Title: Whole-cell proteome of human Huh-7 Lunet hepatoma cells (1 to 299 of 2695)

Huh-7 Lunet is a subclone of the Huh-7 human hepatocellular carcinoma line, first selected for its support of hepatitis C virus replication. In this study it served as a cell line in which the alphavirus o'nyong-nyong virus (ONNV) replicates poorly. Untreated cells were lysed whole and their proteins measured by label-free mass spectrometry.

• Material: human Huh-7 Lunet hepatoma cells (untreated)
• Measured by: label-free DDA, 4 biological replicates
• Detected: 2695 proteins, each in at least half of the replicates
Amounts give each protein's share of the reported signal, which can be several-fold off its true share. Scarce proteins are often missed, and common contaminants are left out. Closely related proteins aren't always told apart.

1. EEF1A1/EEF1A1P5, Elongation factor 1-alpha 1 — 2.7%
2. ACTG1, Actin, cytoplasmic 2 — 2.6%
3. PPIA, Peptidyl-prolyl cis-trans isomerase A — 2.1%
4. GAPDH, Glyceraldehyde-3-phosphate dehydrogenase — 1.6%
5. HSP90AB1, Heat shock protein HSP 90-beta — 1.4%
6. ALDH1A1, Aldehyde dehydrogenase 1A1 — 1.2%
7. NPM1, Nucleophosmin — 1%
8. PRDX1, Peroxiredoxin-1 — 1%
9. TPI1, Triosephosphate isomerase — 0.95%
10. H2AC20/H2AC18, Histone H2A type 2-C — 0.93%
11. HSPD1, 60 kDa heat shock protein, mitochondrial — 0.84%
12. H2BC13/H2BC14/H2BC15/…, Histone H2B type 1-L — 0.82%
13. HSPA8, Heat shock cognate 71 kDa protein — 0.8%
14. GSTP1, Glutathione S-transferase P — 0.77%
15. ENO1, Alpha-enolase — 0.76%
16. RAB1B, Ras-related protein Rab-1B — 0.75%
17. TUBA1B, Tubulin alpha-1B chain — 0.7%
18. HSPE1, 10 kDa heat shock protein, mitochondrial — 0.68%
19. PFN1, Profilin-1 — 0.63%
20. EEF2, Elongation factor 2 — 0.56%
21. CFL1, Cofilin-1 — 0.55%
22. P4HB, Protein disulfide-isomerase — 0.55%
23. CALR, Calreticulin — 0.53%
24. PTMA, Prothymosin alpha — 0.52%
25. PKM, Pyruvate kinase PKM — 0.52%
26. AKR1C1, Aldo-keto reductase family 1 member C1 — 0.52%
27. MDH2, Malate dehydrogenase, mitochondrial — 0.5%
28. CALM3/CALM2/CALM1, Calmodulin-3 — 0.49%
29. ALDOA, Fructose-bisphosphate aldolase A — 0.49%
30. PGAM1, Phosphoglycerate mutase 1 — 0.47%
31. KRT8, Keratin, type II cytoskeletal 8 — 0.47%
32. KRT18, Keratin, type I cytoskeletal 18 — 0.43%
33. H2AZ2/H2AZ1, Histone H2A.V — 0.43%
34. HNRNPK, Heterogeneous nuclear ribonucleoprotein K — 0.41%
35. YWHAE, 14-3-3 protein epsilon — 0.41%
36. H1-2, Histone H1.2 — 0.4%
37. HSPA5, Endoplasmic reticulum chaperone BiP — 0.37%
38. HNRNPU, Heterogeneous nuclear ribonucleoprotein U — 0.36%
39. DBI, Acyl-CoA-binding protein — 0.35%
40. VCP, Transitional endoplasmic reticulum ATPase — 0.35%
41. RPLP1, Large ribosomal subunit protein P1 — 0.34%
42. ACTN4, Alpha-actinin-4 — 0.34%
43. RPS12, Small ribosomal subunit protein eS12 — 0.34%
44. ANXA5, Annexin A5 — 0.32%
45. RPS7, Small ribosomal subunit protein eS7 — 0.32%
46. EEF1B2, Elongation factor 1-beta — 0.31%
47. HNRNPM, Heterogeneous nuclear ribonucleoprotein M — 0.3%
48. CCT2, T-complex protein 1 subunit beta — 0.3%
49. HSP90AA1, Heat shock protein HSP 90-alpha — 0.3%
50. HSP90B1, Endoplasmin — 0.29%
51. NME2/NME2P1, Nucleoside diphosphate kinase B — 0.28%
52. ACAT2, Acetyl-CoA acetyltransferase, cytosolic — 0.28%
53. TUBB2B, Tubulin beta-2B chain — 0.27%
54. SET/SETSIP, Protein SET — 0.27%
55. TUBB4B, Tubulin beta-4B chain — 0.26%
56. HNRNPH1, Heterogeneous nuclear ribonucleoprotein H — 0.25%
57. RPS21, Small ribosomal subunit protein eS21 — 0.24%
58. LDHA, L-lactate dehydrogenase A chain — 0.24%
59. UBA1, Ubiquitin-like modifier-activating enzyme 1 — 0.24%
60. HNRNPA1, Heterogeneous nuclear ribonucleoprotein A1 — 0.24%
61. PHPT1, 14 kDa phosphohistidine phosphatase — 0.24%
62. GLUD1, Glutamate dehydrogenase 1, mitochondrial — 0.23%
63. CLIC1, Chloride intracellular channel protein 1 — 0.23%
64. GANAB, Neutral alpha-glucosidase AB — 0.23%
65. HMGCS1, Hydroxymethylglutaryl-CoA synthase, cytoplasmic — 0.23%
66. PTBP1, Polypyrimidine tract-binding protein 1 — 0.22%
67. RPN1, Dolichyl-diphosphooligosaccharide--protein glycosyltransferase subunit 1 — 0.22%
68. CANX, Calnexin — 0.21%
69. EEF1G, Elongation factor 1-gamma — 0.21%
70. PDIA3, Protein disulfide-isomerase A3 — 0.21%
71. RPLP0/RPLP0P6, Large ribosomal subunit protein uL10 — 0.21%
72. RPSA/RPSA2, Small ribosomal subunit protein uS2 — 0.21%
73. CTSD, Cathepsin D — 0.21%
74. YWHAZ, 14-3-3 protein zeta/delta — 0.21%
75. H4C1, Histone H4 — 0.21%
76. MIF, Macrophage migration inhibitory factor — 0.2%
77. ANXA2/ANXA2P2, Annexin A2 — 0.2%
78. SLC25A5, ADP/ATP translocase 2 — 0.2%
79. RPS17, Small ribosomal subunit protein eS17 — 0.2%
80. RPS4X, Small ribosomal subunit protein eS4, X isoform — 0.2%
81. GPI, Glucose-6-phosphate isomerase — 0.2%
82. ACSL4, Long-chain-fatty-acid--CoA ligase 4 — 0.2%
83. FABP1, Fatty acid-binding protein, liver — 0.2%
84. UCHL1, Ubiquitin carboxyl-terminal hydrolase isozyme L1 — 0.2%
85. EEF1D, Elongation factor 1-delta — 0.2%
86. ATP5F1B, ATP synthase F(1) complex subunit beta, mitochondrial — 0.19%
87. RPLP2, Large ribosomal subunit protein P2 — 0.19%
88. PRDX3, Thioredoxin-dependent peroxide reductase, mitochondrial — 0.19%
89. HNRNPD, Heterogeneous nuclear ribonucleoprotein D0 — 0.19%
90. H1-5, Histone H1.5 — 0.19%
91. EIF5A/EIF5AL1, Eukaryotic translation initiation factor 5A-1 — 0.19%
92. CCT4, T-complex protein 1 subunit delta — 0.19%
93. RPS5, Small ribosomal subunit protein uS7 — 0.19%
94. PEBP1, Phosphatidylethanolamine-binding protein 1 — 0.19%
95. CKB, Creatine kinase B-type — 0.18%
96. ARF1/ARF3, ADP-ribosylation factor 1 — 0.18%
97. SLC25A3, Solute carrier family 25 member 3 — 0.18%
98. RPS28, Small ribosomal subunit protein eS28 — 0.18%
99. RPS3A, Small ribosomal subunit protein eS1 — 0.18%
100. PPIB, Peptidyl-prolyl cis-trans isomerase B — 0.18%
101. PGD, 6-phosphogluconate dehydrogenase, decarboxylating — 0.18%
102. TXN, Thioredoxin — 0.17%
103. SERBP1, SERPINE1 mRNA-binding protein 1 — 0.17%
104. FASN, Fatty acid synthase — 0.17%
105. RPS27A/UBA52/UBB/…, Ubiquitin-ribosomal protein eS31 fusion protein — 0.17%
106. STMN1, Stathmin — 0.17%
107. HSPA9, Stress-70 protein, mitochondrial — 0.16%
108. TPM4, Tropomyosin alpha-4 chain — 0.16%
109. AKR1C2, Aldo-keto reductase family 1 member C2 — 0.16%
110. PCBP1, Poly(rC)-binding protein 1 — 0.16%
111. RPL7, Large ribosomal subunit protein uL30 — 0.16%
112. PDIA6, Protein disulfide-isomerase A6 — 0.16%
113. RAB6A, Ras-related protein Rab-6A — 0.16%
114. RPL18, Large ribosomal subunit protein eL18 — 0.15%
115. IDH1, Isocitrate dehydrogenase [NADP] cytoplasmic — 0.15%
116. STIP1, Stress-induced-phosphoprotein 1 — 0.15%
117. ATP5F1A, ATP synthase F(1) complex subunit alpha, mitochondrial — 0.15%
118. FABP5, Fatty acid-binding protein 5 — 0.15%
119. RPL22, Large ribosomal subunit protein eL22 — 0.15%
120. RPS2, Small ribosomal subunit protein uS5 — 0.15%
121. AHCY, Adenosylhomocysteinase — 0.15%
122. UGDH, UDP-glucose 6-dehydrogenase — 0.15%
123. TALDO1, Transaldolase — 0.14%
124. RAD23B, UV excision repair protein RAD23 homolog B — 0.14%
125. RPL11, Large ribosomal subunit protein uL5 — 0.14%
126. NACA, Nascent polypeptide-associated complex subunit alpha, muscle-specific form — 0.14%
127. TUBB6, Tubulin beta-6 chain — 0.14%
128. TUBB, Tubulin beta chain — 0.14%
129. TCP1, T-complex protein 1 subunit alpha — 0.14%
130. PCBP2, Poly(rC)-binding protein 2 — 0.14%
131. EIF4A1, Eukaryotic initiation factor 4A-I — 0.14%
132. HSPA4, Heat shock 70 kDa protein 4 — 0.14%
133. RAN, GTP-binding nuclear protein Ran — 0.13%
134. RPS20, Small ribosomal subunit protein uS10 — 0.13%
135. PSAT1, Phosphoserine aminotransferase — 0.13%
136. RPL31, Large ribosomal subunit protein eL31 — 0.13%
137. VDAC1, Non-selective voltage-gated ion channel VDAC1 — 0.13%
138. RPS26/RPS26P11, Small ribosomal subunit protein eS26 — 0.13%
139. RPS24, Small ribosomal subunit protein eS24 — 0.13%
140. PHB1, Prohibitin 1 — 0.13%
141. FDPS, Farnesyl pyrophosphate synthase — 0.13%
142. SERPINH1, Serpin H1 — 0.13%
143. SSR4, Translocon-associated protein subunit delta — 0.13%
144. ETFA, Electron transfer flavoprotein subunit alpha, mitochondrial — 0.13%
145. RPL23, Large ribosomal subunit protein uL14 — 0.13%
146. RPL4, Large ribosomal subunit protein uL4 — 0.13%
147. RPS3, Small ribosomal subunit protein uS3 — 0.13%
148. PRDX6, Peroxiredoxin-6 — 0.13%
149. RPL13, Large ribosomal subunit protein eL13 — 0.12%
150. KPNB1, Importin subunit beta-1 — 0.12%
151. GOT1, Aspartate aminotransferase, cytoplasmic — 0.12%
152. SFPQ, Splicing factor, proline- and glutamine-rich — 0.12%
153. HSPB1, Heat shock protein beta-1 — 0.12%
154. PDIA4, Protein disulfide-isomerase A4 — 0.12%
155. SND1, Staphylococcal nuclease domain-containing protein 1 — 0.12%
156. MDH1, Malate dehydrogenase, cytoplasmic — 0.12%
157. PCNA, Proliferating cell nuclear antigen — 0.12%
158. G3BP1, Ras GTPase-activating protein-binding protein 1 — 0.12%
159. SYNCRIP, Heterogeneous nuclear ribonucleoprotein Q — 0.12%
160. RPS25, Small ribosomal subunit protein eS25 — 0.12%
161. ERH, Enhancer of rudimentary homolog — 0.12%
162. RPS10, Small ribosomal subunit protein eS10 — 0.12%
163. SFN, 14-3-3 protein sigma — 0.12%
164. PGK1, Phosphoglycerate kinase 1 — 0.12%
165. HNRNPA2B1, Heterogeneous nuclear ribonucleoproteins A2/B1 — 0.12%
166. DPP3, Dipeptidyl peptidase 3 — 0.12%
167. PRDX5, Peroxiredoxin-5, mitochondrial — 0.11%
168. TUBB8, Tubulin beta-8 chain — 0.11%
169. PPA1, Inorganic pyrophosphatase — 0.11%
170. PRKCSH, Glucosidase 2 subunit beta — 0.11%
171. PDLIM1, PDZ and LIM domain protein 1 — 0.11%
172. SPTAN1, Spectrin alpha chain, non-erythrocytic 1 — 0.11%
173. CCT8, T-complex protein 1 subunit theta — 0.11%
174. VDAC2, Non-selective voltage-gated ion channel VDAC2 — 0.11%
175. PTGES3, Prostaglandin E synthase 3 — 0.11%
176. ST13/ST13P4/ST13P5, Hsc70-interacting protein — 0.11%
177. NCL, Nucleolin — 0.11%
178. SEC61G, Protein transport protein Sec61 subunit gamma — 0.11%
179. CAP1, Adenylyl cyclase-associated protein 1 — 0.11%
180. S100A11, Protein S100-A11 — 0.11%
181. SSB, Lupus La protein — 0.11%
182. COPZ1, Coatomer subunit zeta-1 — 0.11%
183. MARCKS, Myristoylated alanine-rich C-kinase substrate — 0.11%
184. NAP1L1, Nucleosome assembly protein 1-like 1 — 0.11%
185. RPL35, Large ribosomal subunit protein uL29 — 0.11%
186. RACK1, Small ribosomal subunit protein RACK1 — 0.11%
187. ERP29, Endoplasmic reticulum resident protein 29 — 0.1%
188. RBM3, RNA-binding protein 3 — 0.1%
189. ATP6V1E1, V-type proton ATPase subunit E 1 — 0.1%
190. PARK7, Parkinson disease protein 7 — 0.1%
191. PSMB6, Proteasome subunit beta type-6 — 0.1%
192. CCT6A, T-complex protein 1 subunit zeta — 0.1%
193. SRP14, Signal recognition particle 14 kDa protein — 0.1%
194. ATIC, Bifunctional purine biosynthesis protein ATIC — 0.1%
195. MTCH2, Mitochondrial carrier homolog 2 — 0.1%
196. TAGLN2, Transgelin-2 — 0.1%
197. CCT7, T-complex protein 1 subunit eta — 0.1%
198. RPL9, Large ribosomal subunit protein uL6 — 0.1%
199. GDI2, Rab GDP dissociation inhibitor beta — 0.1%
200. XRCC6, X-ray repair cross-complementing protein 6 — 0.1%
201. RPL27A, Large ribosomal subunit protein uL15 — 0.099%
202. HYOU1, Hypoxia up-regulated protein 1 — 0.099%
203. PSMA2, Proteasome subunit alpha type-2 — 0.099%
204. XRCC5, X-ray repair cross-complementing protein 5 — 0.098%
205. SHMT2, Serine hydroxymethyltransferase, mitochondrial — 0.098%
206. HINT1, Adenosine 5'-monophosphoramidase HINT1 — 0.097%
207. RPS9, Small ribosomal subunit protein uS4 — 0.096%
208. RPS6, Small ribosomal subunit protein eS6 — 0.096%
209. CDC42, Cell division control protein 42 homolog — 0.096%
210. DDX39B, Spliceosome RNA helicase DDX39B — 0.096%
211. RPL13A, Large ribosomal subunit protein uL13 — 0.095%
212. PSMB2, Proteasome subunit beta type-2 — 0.095%
213. RPL3, Large ribosomal subunit protein uL3 — 0.095%
214. AGR2, Anterior gradient protein 2 homolog — 0.094%
215. HSD17B4, Peroxisomal multifunctional enzyme type 2 — 0.094%
216. MATR3, Matrin-3 — 0.094%
217. FEN1, Flap endonuclease 1 — 0.092%
218. EIF3M, Eukaryotic translation initiation factor 3 subunit M — 0.092%
219. DHCR7, 7-dehydrocholesterol reductase — 0.092%
220. RPL24, Large ribosomal subunit protein eL24 — 0.092%
221. TPT1, Translationally-controlled tumor protein — 0.091%
222. PSMB7, Proteasome subunit beta type-7 — 0.091%
223. DDX17, Probable ATP-dependent RNA helicase DDX17 — 0.091%
224. TMPO, Lamina-associated polypeptide 2, isoform alpha — 0.09%
225. RANBP1, Ran-specific GTPase-activating protein — 0.09%
226. RPL5, Large ribosomal subunit protein uL18 — 0.09%
227. RPN2, Dolichyl-diphosphooligosaccharide--protein glycosyltransferase subunit 2 — 0.089%
228. RPL27, Large ribosomal subunit protein eL27 — 0.089%
229. RPS13, Small ribosomal subunit protein uS15 — 0.089%
230. PSAP, Prosaposin — 0.089%
231. BTF3, Transcription factor BTF3 — 0.088%
232. RPS18, Small ribosomal subunit protein uS13 — 0.088%
233. MYDGF, Myeloid-derived growth factor — 0.087%
234. HMGB1, High mobility group protein B1 — 0.086%
235. CNN2, Calponin-2 — 0.086%
236. DDOST, Dolichyl-diphosphooligosaccharide--protein glycosyltransferase 48 kDa subunit — 0.085%
237. PRDX2, Peroxiredoxin-2 — 0.085%
238. MAP4, Microtubule-associated protein 4 — 0.085%
239. PSMA4, Proteasome subunit alpha type-4 — 0.085%
240. EZR, Ezrin — 0.084%
241. RAB11B, Ras-related protein Rab-11B — 0.084%
242. GLO1, Lactoylglutathione lyase — 0.084%
243. RPS8, Small ribosomal subunit protein eS8 — 0.083%
244. RPS23, Small ribosomal subunit protein uS12 — 0.083%
245. ANP32A, Acidic leucine-rich nuclear phosphoprotein 32 family member A — 0.082%
246. RPL23A, Large ribosomal subunit protein uL23 — 0.082%
247. PEPD, Xaa-Pro dipeptidase — 0.082%
248. UBE2L3, Ubiquitin-conjugating enzyme E2 L3 — 0.082%
249. S100P, Protein S100-P — 0.081%
250. PUF60, Poly(U)-binding-splicing factor PUF60 — 0.081%
251. SUMO2, Small ubiquitin-related modifier 2 — 0.081%
252. ITGB1, Integrin beta-1 — 0.081%
253. NONO, Non-POU domain-containing octamer-binding protein — 0.08%
254. IPO5, Importin-5 — 0.08%
255. YWHAQ, 14-3-3 protein theta — 0.079%
256. ARHGDIA, Rho GDP-dissociation inhibitor 1 — 0.079%
257. RPL21, Large ribosomal subunit protein eL21 — 0.079%
258. CMPK1, UMP-CMP kinase — 0.079%
259. PSPC1, Paraspeckle component 1 — 0.078%
260. YWHAG, 14-3-3 protein gamma — 0.078%
261. CCT5, T-complex protein 1 subunit epsilon — 0.077%
262. CORO1B, Coronin-1B — 0.077%
263. RPS14, Small ribosomal subunit protein uS11 — 0.077%
264. DDX3X/DDX3Y, ATP-dependent RNA helicase DDX3X — 0.076%
265. RPL6, Large ribosomal subunit protein eL6 — 0.076%
266. PTPA, Serine/threonine-protein phosphatase 2A activator — 0.076%
267. SUB1, Activated RNA polymerase II transcriptional coactivator p15 — 0.075%
268. TUFM, Elongation factor Tu, mitochondrial — 0.075%
269. SLC39A14, Metal cation symporter ZIP14 — 0.075%
270. SLC1A5, Neutral amino acid transporter B(0) — 0.075%
271. RPL30, Large ribosomal subunit protein eL30 — 0.074%
272. EIF6, Eukaryotic translation initiation factor 6 — 0.074%
273. ATP2A2, Sarcoplasmic/endoplasmic reticulum calcium ATPase 2 — 0.074%
274. APMAP, Adipocyte plasma membrane-associated protein — 0.074%
275. OLA1, Obg-like ATPase 1 — 0.073%
276. ILF2, Interleukin enhancer-binding factor 2 — 0.073%
277. ATP5MF, ATP synthase F(0) complex subunit f, mitochondrial — 0.073%
278. PDCD6IP, Programmed cell death 6-interacting protein — 0.073%
279. HSP90AB2P, Putative heat shock protein HSP 90-beta 2 — 0.072%
280. SAR1A, Small COPII coat GTPase SAR1A — 0.072%
281. RPS16, Small ribosomal subunit protein uS9 — 0.072%
282. CS, Citrate synthase, mitochondrial — 0.072%
283. PHB2, Prohibitin-2 — 0.072%
284. HNRNPA0, Heterogeneous nuclear ribonucleoprotein A0 — 0.072%
285. ANP32B, Acidic leucine-rich nuclear phosphoprotein 32 family member B — 0.071%
286. FKBP1A, Peptidyl-prolyl cis-trans isomerase FKBP1A — 0.071%
287. SAE1, SUMO-activating enzyme subunit 1 — 0.071%
288. CACYBP, Calcyclin-binding protein — 0.071%
289. RRBP1, Ribosome-binding protein 1 — 0.071%
290. SSR1, Translocon-associated protein subunit alpha — 0.071%
291. RPL14, Large ribosomal subunit protein eL14 — 0.07%
292. PRMT1, Protein arginine N-methyltransferase 1 — 0.07%
293. QARS1, Glutamine--tRNA ligase — 0.07%
294. TMED9, Transmembrane emp24 domain-containing protein 9 — 0.07%
295. GARS1, Glycine--tRNA ligase — 0.07%
296. RPS19, Small ribosomal subunit protein eS19 — 0.07%
297. CYCS, Cytochrome c — 0.069%
298. ME1, NADP-dependent malic enzyme — 0.069%
299. YWHAB, 14-3-3 protein beta/alpha — 0.069%

Alongside housekeeping proteins, the top of the list includes aldehyde dehydrogenase 1A1, aldo-keto reductase 1C1 and glutathione S-transferase P, detoxifying enzymes typical of hepatoma cells. The epithelial keratins 8 and 18, the usual keratin pair of hepatocytes, are also among the most abundant proteins.